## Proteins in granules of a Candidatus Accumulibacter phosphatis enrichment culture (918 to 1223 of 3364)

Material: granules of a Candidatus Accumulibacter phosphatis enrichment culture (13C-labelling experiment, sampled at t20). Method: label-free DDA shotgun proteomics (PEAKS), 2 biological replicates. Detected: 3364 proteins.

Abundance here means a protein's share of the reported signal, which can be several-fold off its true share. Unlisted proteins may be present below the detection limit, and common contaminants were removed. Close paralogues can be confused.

| id | description | amount (ppm) | detected in |
| --- | --- | --- | --- |
| EANHIALB_20168 | hypothetical protein | 110 | 2/2 |
| EANHIALB_03487 | Acetoacetyl-CoA reductase | 110 | 2/2 |
| EANHIALB_59532 | hypothetical protein | 110 | 2/2 |
| EANHIALB_02394 | hypothetical protein | 110 | 2/2 |
| EANHIALB_12391 | Superoxide dismutase | 110 | 2/2 |
| EANHIALB_21589 | Haloacetate dehalogenase H-2 | 110 | 2/2 |
| EANHIALB_44903 | hypothetical protein | 110 | 2/2 |
| EANHIALB_23639 | hypothetical protein | 110 | 2/2 |
| EANHIALB_20320 | ATP synthase subunit alpha | 110 | 2/2 |
| EANHIALB_04760 | Fumarate reductase iron-sulfur subunit | 110 | 2/2 |
| EANHIALB_15543 | Uridylate kinase | 110 | 2/2 |
| EANHIALB_09343 | hypothetical protein | 110 | 2/2 |
| EANHIALB_09281 | Acetolactate synthase isozyme 3 small subunit | 110 | 2/2 |
| EANHIALB_10389 | 1-deoxy-D-xylulose-5-phosphate synthase | 110 | 2/2 |
| EANHIALB_00674 | hypothetical protein | 100 | 2/2 |
| EANHIALB_44902 | Cobalamin adenosyltransferase | 100 | 2/2 |
| EANHIALB_44866 | Cobalamin adenosyltransferase | 100 | 2/2 |
| EANHIALB_21400 | Glutamate-pyruvate aminotransferase AlaC | 100 | 2/2 |
| EANHIALB_16512 | Thiol:disulfide interchange protein DsbE | 100 | 2/2 |
| EANHIALB_16666 | Acetyl-coenzyme A synthetase | 100 | 2/2 |
| EANHIALB_58221 | Leucine-specific-binding protein | 100 | 2/2 |
| EANHIALB_03695 | Protein-export protein SecB | 100 | 2/2 |
| EANHIALB_12381 | DNA-binding protein HU | 100 | 2/2 |
| EANHIALB_17448 | Pyrophosphate--fructose 6-phosphate 1-phosphotransferase | 100 | 2/2 |
| EANHIALB_31629 | Malyl-CoA/beta-methylmalyl-CoA/citramalyl-CoA lyase | 100 | 2/2 |
| EANHIALB_10211 | hypothetical protein | 100 | 2/2 |
| EANHIALB_05139 | Glutamine--fructose-6-phosphate aminotransferase [isomerizing] | 100 | 2/2 |
| EANHIALB_32492 | 3-hydroxybutyryl-CoA dehydrogenase | 100 | 2/2 |
| EANHIALB_21402 | Homoserine dehydrogenase | 100 | 2/2 |
| EANHIALB_02772 | Citrate synthase | 100 | 2/2 |
| EANHIALB_18983 | hypothetical protein | 100 | 2/2 |
| EANHIALB_04743 | Cell division protein ZipA | 100 | 2/2 |
| EANHIALB_00405 | Spore protein SP21 | 100 | 1/2 |
| EANHIALB_18561 | 30S ribosomal protein S14 | 100 | 2/2 |
| EANHIALB_01090 | hypothetical protein | 100 | 2/2 |
| EANHIALB_14305 | hypothetical protein | 100 | 2/2 |
| EANHIALB_18015 | N5-carboxyaminoimidazole ribonucleotide mutase | 100 | 2/2 |
| EANHIALB_08218 | 5'-nucleotidase SurE | 100 | 2/2 |
| EANHIALB_08300 | hypothetical protein | 100 | 2/2 |
| EANHIALB_04723 | NAD(P)H-quinone oxidoreductase subunit J chloroplastic | 99 | 2/2 |
| EANHIALB_02018 | Fructose-1 6-bisphosphatase class 1 | 98 | 2/2 |
| EANHIALB_04341 | hypothetical protein | 98 | 2/2 |
| EANHIALB_06220 | Glutamate/aspartate import solute-binding protein | 98 | 2/2 |
| EANHIALB_12260 | hypothetical protein | 98 | 2/2 |
| EANHIALB_02892 | hypothetical protein | 98 | 2/2 |
| EANHIALB_01124 | Cell division protein FtsA | 98 | 2/2 |
| EANHIALB_08201 | Putative universal stress protein | 98 | 2/2 |
| EANHIALB_05787 | 50S ribosomal protein L29 | 98 | 2/2 |
| EANHIALB_05014 | 50S ribosomal protein L29 | 98 | 2/2 |
| EANHIALB_23271 | hypothetical protein | 97 | 2/2 |
| EANHIALB_10208 | putative protein | 97 | 2/2 |
| EANHIALB_12701 | Cytochrome c6 | 97 | 2/2 |
| EANHIALB_09881 | hypothetical protein | 97 | 2/2 |
| EANHIALB_05134 | hypothetical protein | 97 | 2/2 |
| EANHIALB_04888 | Glycine--tRNA ligase alpha subunit | 96 | 2/2 |
| EANHIALB_12749 | Peptidoglycan-associated lipoprotein | 96 | 2/2 |
| EANHIALB_03635 | hypothetical protein | 96 | 2/2 |
| EANHIALB_02621 | Leu/Ile/Val-binding protein | 95 | 2/2 |
| EANHIALB_22225 | hypothetical protein | 95 | 2/2 |
| EANHIALB_01028 | Cytochrome c oxidase assembly protein CtaG | 95 | 2/2 |
| EANHIALB_08187 | Phenylalanine--tRNA ligase beta subunit | 95 | 2/2 |
| EANHIALB_04418 | hypothetical protein | 95 | 2/2 |
| EANHIALB_25238 | Gamma-glutamyl phosphate reductase | 95 | 2/2 |
| EANHIALB_09506 | hypothetical protein | 94 | 2/2 |
| EANHIALB_08233 | Outer membrane protein assembly factor BamB | 94 | 2/2 |
| EANHIALB_08144 | Phospho-2-dehydro-3-deoxyheptonate aldolase Phe-sensitive | 94 | 2/2 |
| EANHIALB_12042 | putative malonic semialdehyde reductase RutE | 93 | 2/2 |
| EANHIALB_10400 | hypothetical protein | 93 | 2/2 |
| EANHIALB_00794 | 3-hydroxylaminophenol mutase | 93 | 2/2 |
| EANHIALB_15977 | Protein YciI | 93 | 2/2 |
| EANHIALB_08231 | RNA-binding protein Hfq | 93 | 2/2 |
| EANHIALB_11812 | hypothetical protein | 92 | 2/2 |
| EANHIALB_24876 | Citrate synthase 1 | 92 | 2/2 |
| EANHIALB_02605 | Transcription termination factor Rho | 92 | 2/2 |
| EANHIALB_37892 | Polyphosphate:AMP/ADP phosphotransferase | 92 | 2/2 |
| EANHIALB_11417 | Cobalt-precorrin-5A hydrolase | 92 | 2/2 |
| EANHIALB_00347 | hypothetical protein | 91 | 2/2 |
| EANHIALB_14264 | D-3-phosphoglycerate dehydrogenase | 91 | 1/2 |
| EANHIALB_02176 | 2-methylfumaryl-CoA isomerase | 91 | 2/2 |
| EANHIALB_46624 | Polyribonucleotide nucleotidyltransferase | 91 | 2/2 |
| EANHIALB_15134 | UDP-glucose 4-epimerase | 91 | 2/2 |
| EANHIALB_04235 | Cellobiose 2-epimerase | 91 | 2/2 |
| EANHIALB_05132 | hypothetical protein | 91 | 2/2 |
| EANHIALB_09358 | Cysteine desulfurase IscS | 91 | 2/2 |
| EANHIALB_08326 | Iron-sulfur cluster assembly scaffold protein IscU | 90 | 2/2 |
| EANHIALB_02639 | Chaperone SurA | 90 | 2/2 |
| EANHIALB_01218 | Intermembrane phospholipid transport system binding protein MlaD | 90 | 2/2 |
| EANHIALB_10352 | Ferredoxin | 90 | 2/2 |
| EANHIALB_01438 | hypothetical protein | 90 | 2/2 |
| EANHIALB_07960 | Lon protease | 89 | 2/2 |
| EANHIALB_06871 | hypothetical protein | 89 | 2/2 |
| EANHIALB_05301 | hypothetical protein | 89 | 2/2 |
| EANHIALB_01232 | Alcohol dehydrogenase | 89 | 2/2 |
| EANHIALB_19234 | Ubiquinol-cytochrome c reductase iron-sulfur subunit | 88 | 2/2 |
| EANHIALB_04477 | NADH-quinone oxidoreductase chain 3 | 88 | 2/2 |
| EANHIALB_11815 | hypothetical protein | 88 | 2/2 |
| EANHIALB_16621 | Bifunctional polymyxin resistance protein ArnA | 88 | 2/2 |
| EANHIALB_16520 | Peptidoglycan-associated lipoprotein | 88 | 2/2 |
| EANHIALB_05273 | hypothetical protein | 88 | 2/2 |
| EANHIALB_00431 | hypothetical protein | 88 | 2/2 |
| EANHIALB_17238 | hypothetical protein | 88 | 2/2 |
| EANHIALB_03960 | Sulfate-binding protein | 87 | 2/2 |
| EANHIALB_11817 | hypothetical protein | 87 | 2/2 |
| EANHIALB_02462 | Peptidoglycan-associated lipoprotein | 87 | 2/2 |
| EANHIALB_07376 | hypothetical protein | 87 | 2/2 |
| EANHIALB_01929 | hypothetical protein | 87 | 2/2 |
| EANHIALB_05925 | Aspartyl/glutamyl-tRNA(Asn/Gln) amidotransferase subunit B | 86 | 2/2 |
| EANHIALB_01080 | Acetolactate synthase isozyme 1 small subunit | 86 | 2/2 |
| EANHIALB_09298 | hypothetical protein | 86 | 2/2 |
| EANHIALB_02572 | Sulfate adenylyltransferase subunit 1 | 86 | 2/2 |
| EANHIALB_21588 | hypothetical protein | 86 | 2/2 |
| EANHIALB_18564 | 50S ribosomal protein L18 | 86 | 2/2 |
| EANHIALB_12252 | Trans-acting regulatory protein HvrA | 85 | 2/2 |
| EANHIALB_00327 | Enoyl-[acyl-carrier-protein] reductase | 85 | 2/2 |
| EANHIALB_09867 | hypothetical protein | 85 | 2/2 |
| EANHIALB_93519 | Elongation factor Tu | 85 | 2/2 |
| EANHIALB_07627 | Glutamate decarboxylase | 85 | 2/2 |
| EANHIALB_04768 | B-type flagellin | 84 | 2/2 |
| EANHIALB_01854 | Methylmalonyl-CoA mutase | 84 | 2/2 |
| EANHIALB_38449 | Glyceraldehyde-3-phosphate dehydrogenase 3 | 84 | 2/2 |
| EANHIALB_23546 | hypothetical protein | 84 | 1/2 |
| EANHIALB_09492 | hypothetical protein | 84 | 2/2 |
| EANHIALB_18961 | hypothetical protein | 84 | 2/2 |
| EANHIALB_16514 | hypothetical protein | 84 | 2/2 |
| EANHIALB_03014 | hypothetical protein | 83 | 2/2 |
| EANHIALB_02595 | hypothetical protein | 83 | 2/2 |
| EANHIALB_15581 | hypothetical protein | 83 | 2/2 |
| EANHIALB_10378 | 1-(5-phosphoribosyl)-5-[(5-phosphoribosylamino)methylideneamino] imidazole-4-carboxamide isomerase | 83 | 2/2 |
| EANHIALB_05019 | 50S ribosomal protein L2 | 83 | 2/2 |
| EANHIALB_02710 | 3-isopropylmalate dehydrogenase | 83 | 2/2 |
| EANHIALB_04850 | hypothetical protein | 83 | 2/2 |
| EANHIALB_24385 | Chaperone protein Skp | 83 | 2/2 |
| EANHIALB_03286 | 50S ribosomal protein L20 | 82 | 2/2 |
| EANHIALB_15696 | Acetyl-CoA acetyltransferase | 82 | 2/2 |
| EANHIALB_37713 | hypothetical protein | 82 | 2/2 |
| EANHIALB_25896 | Carboxylesterase 2 | 81 | 2/2 |
| EANHIALB_11090 | Twitching mobility protein | 80 | 2/2 |
| EANHIALB_05577 | Dihydrolipoyl dehydrogenase | 80 | 2/2 |
| EANHIALB_00682 | Adenylosuccinate synthetase | 80 | 2/2 |
| EANHIALB_06316 | hypothetical protein | 80 | 2/2 |
| EANHIALB_00126 | Acetyl-CoA acetyltransferase | 80 | 2/2 |
| EANHIALB_00607 | Purine nucleoside phosphoramidase | 80 | 2/2 |
| EANHIALB_02600 | Putative pterin-4-alpha-carbinolamine dehydratase | 79 | 2/2 |
| EANHIALB_05804 | 50S ribosomal protein L10 | 79 | 2/2 |
| EANHIALB_08216 | Murein hydrolase activator NlpD | 78 | 2/2 |
| EANHIALB_04074 | N-succinylglutamate 5-semialdehyde dehydrogenase | 78 | 2/2 |
| EANHIALB_01516 | Transcription elongation factor GreA | 78 | 1/2 |
| EANHIALB_95049 | Transcription elongation factor GreA | 78 | 1/2 |
| EANHIALB_01115 | UDP-N-acetylmuramoyl-L-alanyl-D-glutamate--2 6-diaminopimelate ligase | 77 | 2/2 |
| EANHIALB_15437 | Glutamate/aspartate import solute-binding protein | 77 | 2/2 |
| EANHIALB_01082 | Biotin synthase | 77 | 2/2 |
| EANHIALB_20173 | Phosphoribosylformylglycinamidine synthase | 77 | 2/2 |
| EANHIALB_19873 | UDP-N-acetylglucosamine 4 6-dehydratase (inverting) | 77 | 2/2 |
| EANHIALB_07224 | Chaperone protein DnaJ | 77 | 2/2 |
| EANHIALB_10014 | Multidrug efflux pump subunit AcrA | 77 | 2/2 |
| EANHIALB_15624 | hypothetical protein | 77 | 2/2 |
| EANHIALB_05833 | hypothetical protein | 77 | 2/2 |
| EANHIALB_05006 | 50S ribosomal protein L18 | 77 | 1/2 |
| EANHIALB_25788 | hypothetical protein | 77 | 1/2 |
| EANHIALB_28548 | hypothetical protein | 76 | 2/2 |
| EANHIALB_07066 | Periplasmic pH-dependent serine endoprotease DegQ | 76 | 2/2 |
| EANHIALB_00455 | hypothetical protein | 76 | 2/2 |
| EANHIALB_17976 | Protein YceI | 76 | 2/2 |
| EANHIALB_05777 | 50S ribosomal protein L30 | 76 | 2/2 |
| EANHIALB_09376 | hypothetical protein | 76 | 2/2 |
| EANHIALB_06236 | Magnesium transporter MgtE | 76 | 2/2 |
| EANHIALB_03504 | Vitamin B12 transporter BtuB | 75 | 2/2 |
| EANHIALB_04454 | Modulator of FtsH protease HflK | 75 | 2/2 |
| EANHIALB_07475 | Peptidyl-prolyl cis-trans isomerase cyp18 | 75 | 2/2 |
| EANHIALB_01105 | Phosphoheptose isomerase | 75 | 2/2 |
| EANHIALB_02171 | Ethylmalonyl-CoA mutase | 75 | 2/2 |
| EANHIALB_09557 | 3-methyl-2-oxobutanoate hydroxymethyltransferase | 75 | 2/2 |
| EANHIALB_20913 | 2 3 4 5-tetrahydropyridine-2 6-dicarboxylate N-succinyltransferase | 74 | 2/2 |
| EANHIALB_09890 | Protein LemA | 74 | 2/2 |
| EANHIALB_11694 | hypothetical protein | 74 | 2/2 |
| EANHIALB_12201 | D-beta-hydroxybutyrate dehydrogenase | 74 | 2/2 |
| EANHIALB_02186 | Protein translocase subunit SecD | 74 | 2/2 |
| EANHIALB_02113 | Serine--tRNA ligase | 74 | 2/2 |
| EANHIALB_00403 | hypothetical protein | 74 | 2/2 |
| EANHIALB_08853 | Peptide methionine sulfoxide reductase MsrA 3 | 73 | 2/2 |
| EANHIALB_18051 | hypothetical protein | 73 | 2/2 |
| EANHIALB_13728 | hypothetical protein | 73 | 2/2 |
| EANHIALB_07613 | Cell division protein FtsN | 73 | 2/2 |
| EANHIALB_06818 | Inorganic pyrophosphatase | 73 | 2/2 |
| EANHIALB_18548 | 50S ribosomal protein L3 | 72 | 2/2 |
| EANHIALB_16818 | GTP-binding protein TypA/BipA | 72 | 2/2 |
| EANHIALB_16783 | putative cation-transporting ATPase F | 72 | 2/2 |
| EANHIALB_07637 | putative GTPase | 72 | 2/2 |
| EANHIALB_49468 | Pyruvate synthase subunit PorB | 72 | 2/2 |
| EANHIALB_06858 | Sec translocon accessory complex subunit YajC | 72 | 2/2 |
| EANHIALB_24229 | Alcohol dehydrogenase 2 | 71 | 2/2 |
| EANHIALB_06852 | Nitrite reductase | 71 | 2/2 |
| EANHIALB_10550 | Ribonuclease E | 71 | 2/2 |
| EANHIALB_08860 | Bifunctional PGK/TIM | 71 | 2/2 |
| EANHIALB_11201 | hypothetical protein | 71 | 2/2 |
| EANHIALB_38115 | Phospho-2-dehydro-3-deoxyheptonate aldolase Tyr-sensitive | 71 | 1/2 |
| EANHIALB_02020 | Transketolase 1 | 71 | 2/2 |
| EANHIALB_01890 | Tol-Pal system protein TolB | 70 | 2/2 |
| EANHIALB_03657 | (R)-specific enoyl-CoA hydratase | 70 | 2/2 |
| EANHIALB_06300 | hypothetical protein | 70 | 2/2 |
| EANHIALB_04890 | D-glycero-beta-D-manno-heptose-1 7-bisphosphate 7-phosphatase | 70 | 2/2 |
| EANHIALB_03995 | NADP-dependent malic enzyme | 70 | 2/2 |
| EANHIALB_82584 | Outer membrane porin protein 32 | 70 | 2/2 |
| EANHIALB_02001 | hypothetical protein | 69 | 2/2 |
| EANHIALB_11765 | hypothetical protein | 69 | 2/2 |
| EANHIALB_05147 | 3-dehydroquinate synthase | 69 | 2/2 |
| EANHIALB_34424 | Blue copper oxidase CueO | 69 | 1/2 |
| EANHIALB_20588 | Protein/nucleic acid deglycase 2 | 69 | 2/2 |
| EANHIALB_08249 | Thioredoxin | 69 | 2/2 |
| EANHIALB_12432 | Ribonuclease R | 69 | 2/2 |
| EANHIALB_13725 | UDP-N-acetyl-D-glucosamine 6-dehydrogenase | 69 | 2/2 |
| EANHIALB_21401 | Glutamate-pyruvate aminotransferase AlaA | 68 | 2/2 |
| EANHIALB_32137 | hypothetical protein | 68 | 2/2 |
| EANHIALB_03101 | hypothetical protein | 68 | 2/2 |
| EANHIALB_18370 | 50S ribosomal protein L18 | 68 | 2/2 |
| EANHIALB_01111 | Transcriptional regulator MraZ | 68 | 2/2 |
| EANHIALB_23501 | Elongation factor Tu | 68 | 2/2 |
| EANHIALB_05915 | Homoserine O-succinyltransferase | 68 | 2/2 |
| EANHIALB_12577 | hypothetical protein | 68 | 1/2 |
| EANHIALB_01087 | hypothetical protein | 67 | 2/2 |
| EANHIALB_03434 | Acetolactate synthase isozyme 3 small subunit | 67 | 2/2 |
| EANHIALB_37778 | S-(hydroxymethyl)glutathione dehydrogenase | 67 | 2/2 |
| EANHIALB_19617 | Virginiamycin B lyase | 67 | 2/2 |
| EANHIALB_29835 | Methylmalonyl-CoA carboxyltransferase 12S subunit | 67 | 2/2 |
| EANHIALB_04085 | putative enoyl-CoA hydratase echA8 | 67 | 2/2 |
| EANHIALB_04670 | L-cystine-binding protein FliY | 67 | 2/2 |
| EANHIALB_27516 | hypothetical protein | 67 | 1/2 |
| EANHIALB_09339 | putative enoyl-CoA hydratase echA8 | 66 | 2/2 |
| EANHIALB_04495 | Carbamoyl-phosphate synthase small chain | 66 | 2/2 |
| EANHIALB_25829 | Phosphatidylinositol-3-phosphatase | 66 | 2/2 |
| EANHIALB_01648 | Thioredoxin 1 | 66 | 2/2 |
| EANHIALB_02916 | hypothetical protein | 66 | 2/2 |
| EANHIALB_02697 | O-succinylhomoserine sulfhydrylase | 66 | 2/2 |
| EANHIALB_25721 | hypothetical protein | 65 | 2/2 |
| EANHIALB_08283 | Universal stress protein | 65 | 2/2 |
| EANHIALB_18666 | Orotidine 5'-phosphate decarboxylase | 65 | 2/2 |
| EANHIALB_01997 | Bacterioferritin | 65 | 2/2 |
| EANHIALB_12043 | hypothetical protein | 65 | 2/2 |
| EANHIALB_11419 | Cobalamin biosynthesis bifunctional protein CbiET | 65 | 2/2 |
| EANHIALB_18658 | DNA topoisomerase 3 | 65 | 2/2 |
| EANHIALB_88550 | Acetoacetyl-CoA reductase | 65 | 2/2 |
| EANHIALB_02629 | Pyruvate kinase II | 65 | 2/2 |
| EANHIALB_02215 | hypothetical protein | 65 | 2/2 |
| EANHIALB_02977 | Glycogen operon protein GlgX | 65 | 2/2 |
| EANHIALB_01183 | hypothetical protein | 65 | 2/2 |
| EANHIALB_02619 | FKBP-type peptidyl-prolyl cis-trans isomerase SlyD | 64 | 2/2 |
| EANHIALB_03597 | ATP synthase subunit alpha | 64 | 2/2 |
| EANHIALB_07447 | hypothetical protein | 64 | 2/2 |
| EANHIALB_15920 | Acetyl-coenzyme A synthetase | 64 | 1/2 |
| EANHIALB_17019 | Glucose 1-dehydrogenase 1 | 64 | 2/2 |
| EANHIALB_30378 | Cytochrome c oxidase subunit 1 | 64 | 2/2 |
| EANHIALB_28547 | hypothetical protein | 64 | 1/2 |
| EANHIALB_10537 | 3-oxoacyl-[acyl-carrier-protein] synthase 2 | 64 | 2/2 |
| EANHIALB_01928 | hypothetical protein | 64 | 2/2 |
| EANHIALB_48126 | Protein hcp1 | 64 | 2/2 |
| EANHIALB_02703 | Tryptophan synthase alpha chain | 64 | 2/2 |
| EANHIALB_00414 | 2 5-dichloro-2 5-cyclohexadiene-1 4-diol dehydrogenase LinX | 63 | 2/2 |
| EANHIALB_17550 | hypothetical protein | 63 | 2/2 |
| EANHIALB_40510 | Dihydrolipoyl dehydrogenase | 63 | 2/2 |
| EANHIALB_04901 | Formyltetrahydrofolate deformylase | 63 | 2/2 |
| EANHIALB_02632 | Oligopeptidase A | 63 | 2/2 |
| EANHIALB_12417 | Cation efflux system protein CusF | 63 | 2/2 |
| EANHIALB_13232 | Serine hydroxymethyltransferase | 63 | 2/2 |
| EANHIALB_41033 | hypothetical protein | 63 | 2/2 |
| EANHIALB_18035 | hypothetical protein | 63 | 2/2 |
| EANHIALB_03969 | Phosphate acetyltransferase | 62 | 2/2 |
| EANHIALB_00428 | Pyruvate kinase | 62 | 2/2 |
| EANHIALB_08332 | Inositol-1-monophosphatase | 62 | 2/2 |
| EANHIALB_09386 | Elongation factor P | 62 | 2/2 |
| EANHIALB_05803 | 50S ribosomal protein L7/L12 | 62 | 2/2 |
| EANHIALB_11724 | Catalase-peroxidase | 62 | 2/2 |
| EANHIALB_05267 | tRNA-modifying protein YgfZ | 62 | 2/2 |
| EANHIALB_24714 | Malate synthase A | 61 | 2/2 |
| EANHIALB_18359 | 50S ribosomal protein L22 | 61 | 1/2 |
| EANHIALB_07253 | hypothetical protein | 61 | 2/2 |
| EANHIALB_06527 | Valine--tRNA ligase | 61 | 2/2 |
| EANHIALB_09474 | Glutamate/aspartate import solute-binding protein | 61 | 2/2 |
| EANHIALB_19509 | Adenylate kinase | 61 | 1/2 |
| EANHIALB_34279 | hypothetical protein | 61 | 1/2 |
| EANHIALB_06503 | hypothetical protein | 61 | 2/2 |
| EANHIALB_04536 | 50S ribosomal protein L33 | 61 | 2/2 |
| EANHIALB_27861 | hypothetical protein | 61 | 2/2 |
| EANHIALB_10374 | Histidinol dehydrogenase | 60 | 2/2 |
| EANHIALB_11004 | Polyphosphate kinase | 60 | 2/2 |
| EANHIALB_00705 | Alpha-keto acid-binding periplasmic protein TakP | 60 | 2/2 |
| EANHIALB_05021 | 50S ribosomal protein L4 | 60 | 2/2 |
| EANHIALB_05055 | Cation/acetate symporter ActP | 60 | 2/2 |
| EANHIALB_05827 | Cation/acetate symporter ActP | 60 | 2/2 |
| EANHIALB_04961 | putative 3-hydroxyacyl-CoA dehydrogenase | 60 | 2/2 |
| EANHIALB_76292 | hypothetical protein | 60 | 2/2 |
| EANHIALB_16815 | hypothetical protein | 60 | 2/2 |
| EANHIALB_03551 | hypothetical protein | 60 | 2/2 |
| EANHIALB_09297 | Putative thiosulfate sulfurtransferase SseB | 60 | 2/2 |
| EANHIALB_06176 | hypothetical protein | 60 | 2/2 |
| EANHIALB_16788 | hypothetical protein | 60 | 2/2 |
| EANHIALB_04889 | Glycine--tRNA ligase beta subunit | 60 | 2/2 |
| EANHIALB_06237 | hypothetical protein | 60 | 2/2 |
| EANHIALB_08325 | Iron-binding protein IscA | 60 | 2/2 |
| EANHIALB_01162 | hypothetical protein | 59 | 2/2 |
| EANHIALB_09789 | hypothetical protein | 59 | 2/2 |
| EANHIALB_09692 | hypothetical protein | 59 | 2/2 |
| EANHIALB_14581 | Glycine dehydrogenase (decarboxylating) | 59 | 2/2 |
| EANHIALB_20170 | Bifunctional NAD(P)H-hydrate repair enzyme Nnr | 58 | 2/2 |
| EANHIALB_04727 | Protein-export membrane protein SecG | 58 | 2/2 |
| EANHIALB_05163 | hypothetical protein | 58 | 2/2 |
| EANHIALB_28733 | Elongation factor G | 58 | 1/2 |